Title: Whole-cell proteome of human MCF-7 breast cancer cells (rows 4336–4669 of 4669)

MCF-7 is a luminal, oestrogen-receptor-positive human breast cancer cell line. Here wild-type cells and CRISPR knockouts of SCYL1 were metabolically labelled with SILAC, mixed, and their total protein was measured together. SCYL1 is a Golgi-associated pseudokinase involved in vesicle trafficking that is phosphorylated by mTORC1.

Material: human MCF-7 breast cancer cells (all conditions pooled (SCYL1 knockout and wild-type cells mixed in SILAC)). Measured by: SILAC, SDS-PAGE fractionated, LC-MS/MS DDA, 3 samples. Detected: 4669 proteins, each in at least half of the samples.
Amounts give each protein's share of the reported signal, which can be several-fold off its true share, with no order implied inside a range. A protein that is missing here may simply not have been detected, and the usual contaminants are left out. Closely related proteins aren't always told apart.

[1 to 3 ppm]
Gene name,Description
ABCC3,ATP-binding cassette sub-family C member 3
ACAD10,Acyl-CoA dehydrogenase family member 10
ADGRE5,Adhesion G protein-coupled receptor E5
ADGRG6,Adhesion G-protein coupled receptor G6
AFG2B,ATPase family gene 2 protein homolog B
AFTPH,Aftiphilin
AHCTF1,Protein ELYS
AIDA,"Axin interactor, dorsalization-associated protein"
AMBRA1,Activating molecule in BECN1-regulated autophagy protein 1
AMDHD2,N-acetylglucosamine-6-phosphate deacetylase
ANAPC16,Anaphase-promoting complex subunit 16
ANKRD16,Ankyrin repeat domain-containing protein 16
ANKRD50,Ankyrin repeat domain-containing protein 50
ANXA9,Annexin A9
APOL2,Apolipoprotein L2
APPBP2,Amyloid protein-binding protein 2
ARAF,Serine/threonine-protein kinase A-Raf
AREG,Amphiregulin
ARHGAP12,Rho GTPase-activating protein 12
ARHGAP26,Rho GTPase-activating protein 26
ARHGAP5,Rho GTPase-activating protein 5
ARHGEF11,Rho guanine nucleotide exchange factor 11
ARHGEF12,Rho guanine nucleotide exchange factor 12
ARID4B,AT-rich interactive domain-containing protein 4B
ARMC5,Armadillo repeat-containing protein 5
ARMC8,Armadillo repeat-containing protein 8
ASPM,Abnormal spindle-like microcephaly-associated protein
ATG101,Autophagy-related protein 101
ATM,Serine-protein kinase ATM
ATP8B1,Phospholipid-transporting ATPase IC
BAK1,Bcl-2 homologous antagonist/killer
BUB1B,Mitotic checkpoint serine/threonine-protein kinase BUB1 beta
C11orf54,Ester hydrolase C11orf54
C9orf78,Splicing factor C9orf78
CALCOCO2,Calcium-binding and coiled-coil domain-containing protein 2
CBX5,Chromobox protein homolog 5
CCNY,Cyclin-Y
CD151,CD151 antigen
CEP131,Centrosomal protein of 131 kDa
CEP250,Centrosome-associated protein CEP250
CERS4,Ceramide synthase 4
CHKA,Choline kinase alpha
CLP1,Polyribonucleotide 5'-hydroxyl-kinase Clp1
COQ8B,"Atypical kinase COQ8B, mitochondrial"
COX18,"Cytochrome c oxidase assembly protein COX18, mitochondrial"
CTDSP1/CTDSPL,Carboxy-terminal domain RNA polymerase II polypeptide A small phosphatase 1
CYTH1/CYTH2/CYTH3/…,Cytohesin-1
DDX51,ATP-dependent RNA helicase DDX51
DDX52,Probable ATP-dependent RNA helicase DDX52
DGCR8,Microprocessor complex subunit DGCR8
DGKA,Diacylglycerol kinase alpha
DGKZ,Diacylglycerol kinase zeta
DHRS1,Dehydrogenase/reductase SDR family member 1
DOLK,Dolichol kinase
DROSHA,Ribonuclease 3
DTX3L,E3 ubiquitin-protein ligase DTX3L
DUS3L,tRNA-dihydrouridine(47) synthase [NAD(P)(+)]-like
ELMOD2,ELMO domain-containing protein 2
EML2,Echinoderm microtubule-associated protein-like 2
EPB41,Protein 4.1
EPHA4,Ephrin type-A receptor 4
ESPN,Espin
ESRRA/ESRRB,Steroid hormone receptor ERR1
FAM120B,Constitutive coactivator of peroxisome proliferator-activated receptor gamma
FAM25G/FAM25C/FAM25A,Protein FAM25G
FAM83G,Protein FAM83G
FBRS,Probable fibrosin-1
FNTB,Protein farnesyltransferase subunit beta
GABPA,GA-binding protein alpha chain
GEMIN2,Gem-associated protein 2
GLB1L2,Beta-galactosidase-1-like protein 2
GLMN,Glomulin
GTF2B,Transcription initiation factor IIB
GTF2E2,Transcription initiation factor IIE subunit beta
GTF2H4,General transcription factor IIH subunit 4
HACL1,2-hydroxyacyl-CoA lyase 1
HAUS4,HAUS augmin-like complex subunit 4
HDAC6,Protein deacetylase HDAC6
HPS3,BLOC-2 complex member HPS3
HS1BP3,HCLS1-binding protein 3
HSPA12A,Heat shock 70 kDa protein 12A
IBTK,Inhibitor of Bruton tyrosine kinase
IFT81,Intraflagellar transport protein 81 homolog
IRF3,Interferon regulatory factor 3
ISG20,Interferon-stimulated gene 20 kDa protein
ITPRIP,"Inositol 1,4,5-trisphosphate receptor-interacting protein"
K7EQG2,Uncharacterized protein
KDM3A,Lysine-specific demethylase 3A
KIAA1217,Sickle tail protein homolog
KIF14,Kinesin-like protein KIF14
KIF3A,Kinesin-like protein KIF3A
KIFC1,Kinesin-like protein KIFC1
KLHDC2,Kelch domain-containing protein 2
KMT2C,Histone-lysine N-methyltransferase 2C
LATS2/LATS1,Serine/threonine-protein kinase LATS2
LDAH,Lipid droplet-associated hydrolase
LIPA,Lysosomal acid lipase/cholesteryl ester hydrolase
LPGAT1,Acyl-CoA:lysophosphatidylglycerol acyltransferase 1
LRP10,Low-density lipoprotein receptor-related protein 10
LRRC8A,Volume-regulated anion channel subunit LRRC8A
LTBP1,Latent-transforming growth factor beta-binding protein 1
MANEAL,"Glycoprotein endo-alpha-1,2-mannosidase-like protein"
MAPK8/MAPK10,Mitogen-activated protein kinase 8
MCRIP2,MAPK regulated corepressor interacting protein 2
MICU1,"Calcium uptake protein 1, mitochondrial"
MOCOS,Molybdenum cofactor sulfurase
MPC1,Mitochondrial pyruvate carrier 1
MPI,Mannose-6-phosphate isomerase
MRM1,"rRNA methyltransferase 1, mitochondrial"
MTM1,Myotubularin
MTMR6,"Phosphatidylinositol-3,5-bisphosphate 3-phosphatase MTMR6"
MVP,Major vault protein
MYCBP2,E3 ubiquitin-protein ligase MYCBP2
MYORG,Myogenesis-regulating glycosidase
NBN,Nibrin
NDUFAF7,"Protein arginine methyltransferase NDUFAF7, mitochondrial"
NELFE,Negative elongation factor E
NFXL1,NF-X1-type zinc finger protein NFXL1
NFYB,Nuclear transcription factor Y subunit beta
NISCH,Nischarin
NIT1,Deaminated glutathione amidase
NLE1,Notchless protein homolog 1
NME6,Nucleoside diphosphate kinase 6
NPDC1,Neural proliferation differentiation and control protein 1
NUDT15,Nucleotide triphosphate diphosphatase NUDT15
NUP42,Nucleoporin NUP42
OSBPL1A,Oxysterol-binding protein-related protein 1
OSBPL5,Oxysterol-binding protein-related protein 5
OSMR,Oncostatin-M-specific receptor subunit beta
OXCT1,"Succinyl-CoA:3-ketoacid coenzyme A transferase 1, mitochondrial"
P3H1,Prolyl 3-hydroxylase 1
PAFAH1B1,Platelet-activating factor acetylhydrolase IB subunit beta
PAN2,PAN2-PAN3 deadenylation complex catalytic subunit PAN2
PAXIP1,PAX-interacting protein 1
PCIF1,mRNA (2'-O-methyladenosine-N(6)-)-methyltransferase
PKIB,cAMP-dependent protein kinase inhibitor beta
PLCB4,"1-phosphatidylinositol 4,5-bisphosphate phosphodiesterase beta-4"
PLCG2,"1-phosphatidylinositol 4,5-bisphosphate phosphodiesterase gamma-2"
PLD3,5'-3' exonuclease PLD3
PNKP,Bifunctional polynucleotide phosphatase/kinase
PNPLA2,Patatin-like phospholipase domain-containing protein 2
PNPLA4,Patatin-like phospholipase domain-containing protein 4
POLR1D,DNA-directed RNA polymerases I and III subunit RPAC2
POLR2D,DNA-directed RNA polymerase II subunit RPB4
PRKAR1B,cAMP-dependent protein kinase type I-beta regulatory subunit
PRKCZ,Protein kinase C zeta type
Q6ZSR9,Uncharacterized protein FLJ45252
RABGAP1L,Rab GTPase-activating protein 1-like
RAD51C,DNA repair protein RAD51 homolog 3
RAMAC,RNA guanine-N7 methyltransferase activating subunit
RARS2,"Probable arginine--tRNA ligase, mitochondrial"
RBM23,Probable RNA-binding protein 23
RERE,Arginine-glutamic acid dipeptide repeats protein
RLIG1,RNA ligase 1
RNF149,E3 ubiquitin-protein ligase RNF149
RNF25,E3 ubiquitin-protein ligase RNF25
RPS6KB2,Ribosomal protein S6 kinase beta-2
RPUSD2,Pseudouridylate synthase RPUSD2
RSBN1L,Lysine-specific demethylase RSBN1L
RUFY2,RUN and FYVE domain-containing protein 2
RUSF1,RUS family member 1
SAAL1,Protein SAAL1
SEPTIN10,Septin-10
SERF2,Small EDRK-rich factor 2
SH3BP1,SH3 domain-binding protein 1
SLC25A40,Mitochondrial glutathione transporter SLC25A40
SLC52A2/SLC52A1,"Solute carrier family 52, riboflavin transporter, member 2"
SMTN,Smoothelin
SMYD3,Histone-lysine N-methyltransferase SMYD3
SNX18,Sorting nexin-18
SPHK1,Sphingosine kinase 1
SRBD1,S1 RNA-binding domain-containing protein 1
SRCAP,Helicase SRCAP
STAG1,Cohesin subunit SA-1
STIM2,Stromal interaction molecule 2
STK38,Serine/threonine-protein kinase 38
STYX,Serine/threonine/tyrosine-interacting protein
SUOX,"Sulfite oxidase, mitochondrial"
TAB1,TGF-beta-activated kinase 1 and MAP3K7-binding protein 1
TACC2,Transforming acidic coiled-coil-containing protein 2
TAF1/TAF1L,Transcription initiation factor TFIID subunit 1
TAF2,Transcription initiation factor TFIID subunit 2
TCEAL4/TCEAL2,Transcription elongation factor A protein-like 4
TDRD1,Tudor domain-containing protein 1
TEN1,CST complex subunit TEN1
TFB1M,"Dimethyladenosine transferase 1, mitochondrial"
TMEM106B,Transmembrane protein 106B
TMEM63A,Mechanosensitive cation channel TMEM63A
TMUB1,Transmembrane and ubiquitin-like domain-containing protein 1
TOP3A,DNA topoisomerase 3-alpha
TOR2A,Torsin-2A
TPMT,Thiopurine S-methyltransferase
TRADD,Tumor necrosis factor receptor type 1-associated DEATH domain protein
TRAF2,TNF receptor-associated factor 2
TRAPPC8,Trafficking protein particle complex subunit 8
TSC1,Hamartin
TTC4,Tetratricopeptide repeat protein 4
TTI2,TELO2-interacting protein 2
TTPAL,Alpha-tocopherol transfer protein-like
UBAC2,Ubiquitin-associated domain-containing protein 2
UBE2J2,Ubiquitin-conjugating enzyme E2 J2
UBE2Q1,Ubiquitin-conjugating enzyme E2 Q1
USP28,Ubiquitin carboxyl-terminal hydrolase 28
UTP14A/UTP14C,U3 small nucleolar RNA-associated protein 14 homolog A
UTP4,U3 small nucleolar RNA-associated protein 4 homolog
VGF,Neurosecretory protein VGF
VIRMA,Protein virilizer homolog
VPS13B,Intermembrane lipid transfer protein VPS13B
VPS52,Vacuolar protein sorting-associated protein 52 homolog
WDR55,WD repeat-containing protein 55
WDR6,tRNA (34-2'-O)-methyltransferase regulator WDR6
WDR7,WD repeat-containing protein 7
XYLT2,Xylosyltransferase 2
ZC3H11A,Zinc finger CCCH domain-containing protein 11A
ZDHHC20,Palmitoyltransferase ZDHHC20
ZNF148,Zinc finger protein 148
ZNF574,Zinc finger protein 574
ZNF787,Zinc finger protein 787
ZSWIM8,Zinc finger SWIM domain-containing protein 8

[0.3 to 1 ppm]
Gene,Name
AATF,Protein AATF
ACBD7,Acyl-CoA-binding domain-containing protein 7
ACOT8,Acyl-coenzyme A thioesterase 8
ADCK5,Uncharacterized aarF domain-containing protein kinase 5
AMIGO2,Amphoterin-induced protein 2
AP4M1,AP-4 complex subunit mu-1
AP5B1,AP-5 complex subunit beta-1
ARHGEF5,Rho guanine nucleotide exchange factor 5
ASAP1,"Arf-GAP with SH3 domain, ANK repeat and PH domain-containing protein 1"
ASB6,Ankyrin repeat and SOCS box protein 6
ATG2B,Autophagy-related protein 2 homolog B
BAG5,BAG family molecular chaperone regulator 5
BCL10,B-cell lymphoma/leukemia 10
BLOC1S5,Biogenesis of lysosome-related organelles complex 1 subunit 5
C17orf75,Protein Njmu-R1
CALHM2,Calcium homeostasis modulator protein 2
CCDC127,Coiled-coil domain-containing protein 127
CDAN1,Codanin-1
CEBPZOS,Protein CEBPZOS
CFAP298,Cilia- and flagella-associated protein 298
CHAF1B,Chromatin assembly factor 1 subunit B
CLN8,Protein CLN8
CMTM6,CKLF-like MARVEL transmembrane domain-containing protein 6
CNOT8,CCR4-NOT transcription complex subunit 8
CRIPT,Cysteine-rich PDZ-binding protein
DGKQ,Diacylglycerol kinase theta
DLG5,Disks large homolog 5
DLGAP5,Disks large-associated protein 5
DPH1,2-(3-amino-3-carboxypropyl)histidine synthase subunit 1
EXOG,"Nuclease EXOG, mitochondrial"
FANCA,Fanconi anemia group A protein
FBXL8,F-box/LRR-repeat protein 8
FEM1B,Protein fem-1 homolog B
GBP2/GBP1,Guanylate-binding protein 2
GCAT,"2-amino-3-ketobutyrate coenzyme A ligase, mitochondrial"
GLCE,D-glucuronyl C5-epimerase
GPR107,Protein GPR107
HILPDA,Hypoxia-inducible lipid droplet-associated protein
HPF1,Histone PARylation factor 1
ICA1,Islet cell autoantigen 1
ITPR2,"Inositol 1,4,5-trisphosphate-gated calcium channel ITPR2"
KDELR3,ER lumen protein-retaining receptor 3
KIAA1671,Uncharacterized protein KIAA1671
KIF1A,Kinesin-like protein KIF1A
KIF3B,Kinesin-like protein KIF3B
KLHDC4,Kelch domain-containing protein 4
KMT2A,Histone-lysine N-methyltransferase 2A
LIMCH1,LIM and calponin homology domains-containing protein 1
LPIN2,Phosphatidate phosphatase LPIN2
LRIG1,Leucine-rich repeats and immunoglobulin-like domains protein 1
MAEA,E3 ubiquitin-protein transferase MAEA
MAN2B2,Epididymis-specific alpha-mannosidase
MAP1B,Microtubule-associated protein 1B
MAP3K20,Mitogen-activated protein kinase kinase kinase 20
MBD4,Methyl-CpG-binding domain protein 4
MCRIP1,Mapk-regulated corepressor-interacting protein 1
MMACHC,Cyanocobalamin reductase / alkylcobalamin dealkylase
MMP15,Matrix metalloproteinase-15
MPLKIP,M-phase-specific PLK1-interacting protein
MTMR12,Myotubularin-related protein 12
MYO5B,Unconventional myosin-Vb
NEDD4L,E3 ubiquitin-protein ligase NEDD4-like
NVL,Nuclear valosin-containing protein-like
OXR1,Oxidation resistance protein 1
PARL,"Presenilin-associated rhomboid-like protein, mitochondrial"
PCNT,Pericentrin
PCNX3,Pecanex-like protein 3
PDSS1,All trans-polyprenyl-diphosphate synthase PDSS1
PIK3CB,"Phosphatidylinositol 4,5-bisphosphate 3-kinase catalytic subunit beta isoform"
PLA2G15,Lysosomal phospholipase A and acyltransferase
POLR3H,DNA-directed RNA polymerase III subunit RPC8
PROM2,Prominin-2
R3HDM4,R3H domain-containing protein 4
RAD9A,Cell cycle checkpoint control protein RAD9A
RINT1,RAD50-interacting protein 1
RIPOR1,Rho family-interacting cell polarization regulator 1
RNF13,E3 ubiquitin-protein ligase RNF13
RXRB,Retinoic acid receptor RXR-beta
SAMD4B,Protein Smaug homolog 2
SCRN2,Secernin-2
SDC2,Syndecan-2
SLC35C2,Solute carrier family 35 member C2
SVIL,Supervillin
TBC1D2,TBC1 domain family member 2A
TERF2,Telomeric repeat-binding factor 2
TGFBRAP1,Transforming growth factor-beta receptor-associated protein 1
TGOLN2,Trans-Golgi network integral membrane protein 2
THAP12,52 kDa repressor of the inhibitor of the protein kinase
THEM4,Acyl-coenzyme A thioesterase THEM4
TRAF3IP2,E3 ubiquitin ligase TRAF3IP2
TRIM37,E3 ubiquitin-protein ligase TRIM37
TRMU,Mitochondrial tRNA-specific 2-thiouridylase 1
TSC2,Tuberin
TXNIP,Thioredoxin-interacting protein
TYW1,S-adenosyl-L-methionine-dependent tRNA 4-demethylwyosine synthase TYW1
URI1,Unconventional prefoldin RPB5 interactor 1
USP33,Ubiquitin carboxyl-terminal hydrolase 33
VPS37C,Vacuolar protein sorting-associated protein 37C
WDR43,WD repeat-containing protein 43
ZFHX3/ZFHX4,Zinc finger homeobox protein 3
ZFY/ZFX,Zinc finger Y-chromosomal protein
ZNF131,Zinc finger protein 131
ZNF609,Zinc finger protein 609
ZNG1A/ZNG1B/ZNG1E/…,Zinc-regulated GTPase metalloprotein activator 1A

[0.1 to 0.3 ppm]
Symbol,Protein
ALG11,"GDP-Man:Man(3)GlcNAc(2)-PP-Dol alpha-1,2-mannosyltransferase"
ARHGAP10,Rho GTPase-activating protein 10
CBL,E3 ubiquitin-protein ligase CBL
KDM5B,Lysine-specific demethylase 5B
NBEA,Neurobeachin
PGS1,"CDP-diacylglycerol--glycerol-3-phosphate 3-phosphatidyltransferase, mitochondrial"
PTPN9,Tyrosine-protein phosphatase non-receptor type 9
PXMP4,Peroxisomal membrane protein 4
TET3,Methylcytosine dioxygenase TET3
TRABD,TraB domain-containing protein
TRPM7,Transient receptor potential cation channel subfamily M member 7